**Homo sapiens Formin-like protein 1 (FMNL1) (entries 1 to 218 of 436)**

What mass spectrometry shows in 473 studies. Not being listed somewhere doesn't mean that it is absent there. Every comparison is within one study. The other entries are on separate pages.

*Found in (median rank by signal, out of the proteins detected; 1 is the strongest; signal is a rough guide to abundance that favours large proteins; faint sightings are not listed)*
- JJN-3 cells — #77 of 8400 (1 study)
- THP-1 macrophages (Homo sapiens with Vaccinia virus) — #140 of 7200 (1 study)
- MUTZ-3 cells — #110 of 4200 (1 study)
- RC-K8 cells — #230 of 7800 (1 study)
- neutrophils — #170 of 2900 (5 studies, 150 to 470)
- NCI-H929 cells — #300 of 8500 (1 study)
- LM2 cells — #310 of 7400 (1 study)
- intermediate monocytes — #240 of 4100 (1 study)
- CD4+CCR6+ T cells — #300 of 5000 (1 study)
- blood neutrophils — #270 of 3500 (10 studies, middle half 230 to 350)
- memory T cells — #340 of 5500 (1 study)
- regulatory T cells — #280 of 3100 (1 study)
- peripheral blood mononuclear cells — #440 of 5900 (5 studies, 200 to 910)
- KMS-34 cells — #400 of 4700 (1 study)
- activated CD4+ T cells — #350 of 3400 (1 study)
- induced regulatory T cells — #360 of 3500 (1 study)
- naive T cells — #460 of 5400 (1 study)
- SKM-1 cells — #490 of 6000 (1 study)
- macrophages — #380 of 3600 (2 studies, 300 to 470)
- CD3+ T cells — #370 of 3100 (1 study)
- monocytes — #360 of 2900 (4 studies, 260 to 530)
- conventional CD4+ T cells — #370 of 3000 (1 study)
- T-ALL cells — #590 of 7500 (1 study)
- CD8+ CAR-T cells — #540 of 6400 (1 study)
- SeAx cells — #420 of 3500 (1 study)
- T2 cells — #480 of 4700 (1 study)
- AMO-1 cells — #460 of 3900 (2 studies, 390 to 530)
- KBM-7 cells — #650 of 7500 (1 study)
- AML blasts — #570 of 5800 (2 studies, 470 to 660)
- pleura — #560 of 5500 (1 study)
- CD8+ T cell clones — #400 of 2800 (1 study)
- LP-1 cells — #700 of 8100 (1 study)
- PL-21 cells — #650 of 5700 (1 study)
- B cells — #470 of 2900 (3 studies, 260 to 650)
- T cells — #540 of 3700 (7 studies, 480 to 1800)
- naive B cells — #510 of 3300 (2 studies, 350 to 680)
- sputum — #460 of 2600 (1 study)
- MOLT-4 cells — #670 of 5600 (2 studies, 660 to 690)
- EOL-1 cells — #730 of 5900 (1 study)
- OCI-AML5 cells — #740 of 5900 (1 study)
- iPSC-derived macrophages — #660 of 4500 (4 studies, 630 to 2000)
- CD8+ T cells — #480 of 2400 (4 studies, 390 to 1400)
- CD4+ T cells — #710 of 5200 (4 studies, 410 to 1900)
- white blood cells — #460 of 2100 (2 studies, 280 to 630)
- ML-2 cells — #760 of 5800 (1 study)
- CD34+ hematopoietic stem/progenitor cells — #840 of 7000 (1 study)
- low-density neutrophils — #580 of 3200 (1 study)
- NALM-6 cells — #930 of 8100 (1 study)
- MM6 cells — #800 of 5900 (1 study)
- Mono-Mac-6 cells — #810 of 6000 (1 study)
- MM.1S cells — #790 of 5600 (8 studies, middle half 460 to 930)
- PLB-985 cells — #810 of 5900 (1 study)
- monocytes (Homo sapiens with Zika virus) — #560 of 2800 (1 study)
- U1 cells (Homo sapiens with Human immunodeficiency virus 1) — #850 of 6400 (1 study)
- umbilical cord blood — #500 of 2200 (1 study)
- Kasumi-1 cells — #760 of 5000 (2 studies, 550 to 980)
- OPM-2 cells — #1000 of 8100 (1 study)
- iPSC-derived microglia — #780 of 4800 (4 studies, 430 to 1400)
- thymus — #640 of 3100 (1 study)
- THP-1 cells (Homo sapiens with Mycobacterium marinum) — #700 of 3100 (1 study)
- chronic lymphocytic leukemia cells — #780 of 3800 (3 studies, 610 to 980)
- ovarian clear cell carcinoma cells — #1000 of 6100 (1 study)
- bronchoalveolar lavage fluid — #880 of 4600 (1 study)
- spleen — #740 of 3200 (1 study)
- bone marrow plasma cells — #920 of 4900 (2 studies, 390 to 1500)
- leukocytes — #390 of 880 (1 study)
- monocyte-derived macrophages — #820 of 3900 (10 studies, middle half 510 to 1200)
- synovial membrane — #1100 of 7000 (1 study)
- OCI-AML2 cells — #1000 of 6100 (1 study)
- monocyte-derived dendritic cells — #620 of 2100 (1 study)
- ME-1 cells — #1000 of 5800 (1 study)
- vertebra — #1000 of 5700 (1 study)
- lymphoma cell lines — #1300 of 9100 (1 study)
- KG-1 cells — #1100 of 6000 (1 study)
- KG-1a cells — #1100 of 6000 (1 study)
- RPMI-8226 cells — #1100 of 6200 (2 studies, 780 to 1400)
- peripheral blood AML blasts — #1100 of 5500 (1 study)
- UT-7 cells — #1100 of 5900 (1 study)
- A549 cells (Homo sapiens with Simian adenovirus Y25 with Severe acute respiratory syndrome coronavirus 2) — #1200 of 6400 (1 study)
- CD4+ CAR-T cells — #1100 of 5100 (1 study)
- SD-1 cells — #1200 of 5700 (1 study)
- gingival crevicular fluid (Homo sapiens with microbial community) — #760 of 2500 (1 study)
- THP-1 macrophages — #970 of 4000 (10 studies, middle half 810 to 1200)
- JeKo-1 cells — #1100 of 5500 (1 study)
- Jurkat cells — #1200 of 6200 (17 studies, middle half 1100 to 1900)
- circulating osteoprogenitor cells — #850 of 2900 (1 study)
- microglia — #1400 of 7200 (1 study)
- pancreatic tumor — #1500 of 8200 (2 studies, 1100 to 1800)
- monocyte-derived mature dendritic cells — #1000 of 3900 (1 study)
- leukemic stem/progenitor cells — #1400 of 7800 (1 study)
- monocyte-derived mature dendritic cells (Homo sapiens with Human alphaherpesvirus 1) — #1000 of 3900 (1 study)
- SET-2 cells — #1300 of 5900 (1 study)
- Burkitt lymphoma tumor — #1200 of 4900 (1 study)
- peripheral blood leukemia cells — #1300 of 5600 (3 studies, 920 to 1400)
- tonsil — #1200 of 5000 (1 study)
- mature monocyte-derived dendritic cells (Homo sapiens with human herpesvirus 2) — #1100 of 3800 (1 study)
- SK-HEP-1 cells — #1000 of 3600 (1 study)
- bone marrow leukemic blasts — #810 of 2200 (1 study)
- mature monocyte-derived dendritic cells — #1100 of 3800 (1 study)
- monocyte-derived mature dendritic cells (Homo sapiens with Human alphaherpesvirus 2) — #1100 of 3900 (1 study)
- OCI cells — #940 of 2900 (1 study)
- U937 cells — #1400 of 5800 (5 studies, 680 to 2300)
- SIG-M5 cells — #1400 of 5800 (1 study)
- lung — #1200 of 4600 (6 studies, 830 to 2200)
- lymphoblastoid cells — #1100 of 3600 (2 studies, 1000 to 1200)
- HMy2.C1R cells — #1600 of 7700 (1 study)
- mature monocyte-derived dendritic cells (Homo sapiens with human herpesvirus 1) — #1200 of 3800 (1 study)
- mobilized peripheral blood CD34+ cells — #1700 of 8300 (1 study)
- DU145 cells — #1500 of 6200 (2 studies, 1300 to 1600)
- kidney cortex — #600 of 960 (1 study)
- AML cells — #1500 of 5800 (4 studies, 1300 to 2200)
- peripheral blood leukocytes — #1300 of 4100 (1 study)
- melanoma — #1500 of 6100 (2 studies, 740 to 2400)
- cultured cancer cells — #1800 of 8300 (1 study)
- uterine fluid — #980 of 2400 (1 study)
- hTERT RPE-1 cells — #1700 of 7100 (1 study)
- bone marrow — #1300 of 3800 (2 studies, 1200 to 1300)
- pelvis — #1500 of 5400 (1 study)
- adipose tissue mast cells — #1100 of 3000 (1 study)
- HL-60 cells — #1400 of 4800 (4 studies, 1100 to 2500)
- nasal mucosa — #1300 of 4000 (1 study)
- giant cell tumor of bone cells — #1700 of 7000 (1 study)
- skin mast cells — #1100 of 2900 (1 study)
- intervertebral disc (Homo sapiens with Mycobacterium tuberculosis) — #790 of 1400 (1 study)
- MOLM-13 cells — #1500 of 4800 (4 studies, 600 to 4400)
- RS4;11 cells — #1700 of 5800 (1 study)
- breast tumor — #1700 of 5800 (2 studies, 1000 to 2400)
- MV4-11 cells — #1800 of 6700 (5 studies, 1200 to 4500)
- surgical drain fluid — #920 of 1700 (1 study)
- A549-hACE2 cells (Homo sapiens with Severe acute respiratory syndrome coronavirus 2) — #1800 of 6700 (1 study)
- vertebra bone marrow — #1700 of 5400 (1 study)
- MDA-MB-231 cells — #1600 of 5100 (27 studies, middle half 1300 to 1900)
- A549-hACE2 cells — #1900 of 6700 (1 study)
- HT-1080 cells — #1600 of 5000 (5 studies, 720 to 2500)
- blood serum — #850 of 1300 (1 study)
- OCI-AML3 cells — #1700 of 5100 (2 studies, 1400 to 1900)
- pelvis bone marrow — #1800 of 5500 (1 study)
- RCC4 cells — #1900 of 6300 (1 study)
- skin-derived mast cells — #1500 of 4100 (1 study)
- renal proximal tubular epithelial cells — #2100 of 7500 (1 study)
- THP-1 cells — #1700 of 5100 (15 studies, middle half 1400 to 2100)
- renal proximal tubular epithelial cells (Homo sapiens with BK polyomavirus) — #2100 of 7500 (1 study)
- Ramos cells — #1800 of 5500 (4 studies, 510 to 2600)
- NCI-H2030 cells — #1900 of 5600 (2 studies, 1700 to 2100)
- skull — #1600 of 4200 (2 studies, 1500 to 1700)
- sonicate fluid — #1300 of 2700 (1 study)
- THP-1 cells (Homo sapiens with Semliki Forest virus) — #1800 of 4900 (1 study)
- lung tumor — #1800 of 4700 (5 studies, 1100 to 2600)
- LX-2 cells — #2200 of 7300 (2 studies, 1600 to 2800)
- tumor — #2100 of 6200 (1 study)
- CD34+ bone marrow cells — #1700 of 4100 (1 study)
- colorectal tumor — #2400 of 8000 (2 studies)
- SNU-387 cells — #2200 of 6300 (2 studies, 1100 to 3200)
- NB4 cells — #1900 of 4900 (2 studies, 1200 to 2700)
- A549-ACE2 cells (Homo sapiens with Severe acute respiratory syndrome coronavirus 2) — #2100 of 6000 (2 studies, 1400 to 2900)
- triple-negative breast cancer cells — #1300 of 2300 (1 study)
- acute myeloid leukemia cells — #1800 of 4300 (1 study)
- blood — #1600 of 3400 (1 study)
- HFFF2 cells (Homo sapiens with Human betaherpesvirus 5) — #2300 of 6800 (1 study)
- head and neck squamous cell carcinoma tumor — #2700 of 9200 (1 study)
- B-ALL cells — #1200 of 1800 (1 study)
- carotid artery — #1300 of 2200 (1 study)
- A549-ACE2 cells — #2200 of 6000 (2 studies, 1500 to 3000)
- OCI-Ly1 cells — #2600 of 7900 (1 study)
- carotid atherosclerotic plaque — #1900 of 4400 (1 study)
- metastatic pancreatic ductal adenocarcinoma tumor — #2400 of 7000 (1 study)
- A549 cells (Homo sapiens with Influenza A virus) — #2500 of 7100 (4 studies, 1900 to 5000)
- GAMG cells — #2500 of 7000 (2 studies, 1800 to 3300)
- A549 cells — #2500 of 6900 (21 studies, middle half 2200 to 3400)
- prefrontal cortex — #2900 of 8500 (1 study)
- BT12 cells — #1500 of 2400 (1 study)
- cancer cell lines — #2500 of 6600 (1 study)
- 3D bone model — #1800 of 3300 (1 study)
- liver metastasis — #2600 of 7000 (1 study)
- HEL92.1.7 cells — #2400 of 5800 (1 study)
- A549 cells (Homo sapiens with Influenza B virus) — #2300 of 5300 (1 study)
- skin — #2300 of 5200 (3 studies, 1700 to 3400)
- tumor-associated macrophages — #2200 of 4700 (2 studies, 760 to 3600)
- colon — #2200 of 4600 (4 studies, 680 to 2900)
- MFM223 and MDA-MB-231 cells — #2700 of 6900 (1 study)
- K562 cells — #2800 of 7100 (13 studies, middle half 2300 to 3600)
- liver — #2400 of 5100 (7 studies, 2100 to 3700)
- oral squamous cell carcinoma — #2300 of 4600 (1 study)
- SK-N-BE(2) cells — #3000 of 7600 (1 study)
- EGI-1 cells — #2600 of 5800 (1 study)
- MDA-MB-231-LM2 cells — #2600 of 5600 (1 study)
- pancreatic stroma — #2500 of 5300 (1 study)
- urinary bladder — #2300 of 4600 (1 study)
- PSN1 cells — #3300 of 8900 (1 study)
- SNU-423 cells — #2800 of 6600 (1 study)
- kidney — #2400 of 4600 (2 studies, 640 to 4200)
- colorectal adenoma — #2800 of 6300 (2 studies, 2200 to 3500)
- HFFF-TERT fibroblasts (Homo sapiens with human cytomegalovirus) — #2700 of 5800 (1 study)
- fibroblasts (Homo sapiens with human cytomegalovirus) — #2900 of 6600 (1 study)
- colon submucosa/wall — #2000 of 3000 (1 study)
- LM3 cells — #2700 of 5300 (1 study)
- SW620 cells — #3100 of 6800 (3 studies, 2700 to 3600)
- OVCAR-8 cells — #3000 of 6300 (2 studies, 2500 to 3500)
- luminal progenitor cells — #2900 of 5800 (1 study)
- pheochromocytoma cells — #2300 of 3600 (1 study)
- skull bone marrow — #2500 of 4300 (1 study)
- A549-ACE2 cells (Homo sapiens with Severe acute respiratory syndrome-related coronavirus) — #2900 of 5700 (1 study)
- HEL cells — #2900 of 5500 (1 study)
- ovarian tumor — #3400 of 7300 (3 studies, 2700 to 3700)
- ileum — #2400 of 3500 (1 study)
- bile duct — #2700 of 4600 (1 study)
- EBC-1 cells — #3400 of 7100 (1 study)
- induced neurons — #3300 of 6800 (2 studies, 2800 to 3900)
- CHME3 cells — #2500 of 3800 (1 study)
- SU.86.86 cells — #3600 of 7900 (1 study)
- SEM cells — #3700 of 8100 (1 study)
- heart left ventricle — #3400 of 6800 (2 studies, 2800 to 3900)
- thyroid gland — #2600 of 4000 (1 study)
- U2OS cells — #3000 of 5400 (9 studies, middle half 2000 to 3900)
- BT-549 cells — #3500 of 7000 (1 study)
- PANC-1 cells — #3600 of 7200 (2 studies, 2000 to 5100)
- DKFZ-BT66 cells — #3200 of 5700 (1 study)
- kidney tubular epithelial cells — #4100 of 9200 (1 study)